## thn-2 THaumatiN family, Caenorhabditis elegans

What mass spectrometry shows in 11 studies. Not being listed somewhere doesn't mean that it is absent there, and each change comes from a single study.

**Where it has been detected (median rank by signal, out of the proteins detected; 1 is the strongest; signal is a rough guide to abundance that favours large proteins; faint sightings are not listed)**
• adult worm	rank 850 of 1900 (1 study)
• intestine	rank 1400 of 2200 (1 study)
• whole animal	rank 2200 of 4100 (2 studies, 660 to 3800)
• whole organism	rank 2300 of 4300 (2 studies, 1600 to 3100)
• whole body	rank 2700 of 5100 (3 studies, 2000 to 3000)
• young adult	rank 3500 of 5400 (1 study)

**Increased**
• single whole adult Caenorhabditis elegans worms; adult day 10 vs adult day 1: quantified only in Day 10 (n=10)
• single whole adult Caenorhabditis elegans worms; adult day 5 vs adult day 1: quantified only in Day 5 (n=11)
• whole adult C. elegans worms; daf-2(e1370) vs wild type, both at day 15 of adulthood: 2.7× (n=4)
• whole adult Caenorhabditis elegans worms fed E. coli HT115; adult day 12 vs adult day 2, both control RNAi: 4× (n=5)
• whole 4-day-old adult Caenorhabditis elegans EG1285 unc-47p::GFP GABAergic reporter worms; 200 µg/mL silica nanoparticles vs water mock control: 3.9× (n=6)
• 1-day-old adult Caenorhabditis elegans sek-1 mutant worms; cisplatin (300 ug/ml, 6 h) vs untreated, in sek-1 mutants: 1.7× (n=4)

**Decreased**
• whole adult C. elegans worms; day 5 vs day 1 of adulthood, wild type: 2.1× (n=4)
• whole adult Caenorhabditis elegans worms fed E. coli HT115; tif-1A RNAi vs control RNAi at adult day 12: 4.3× (n=5)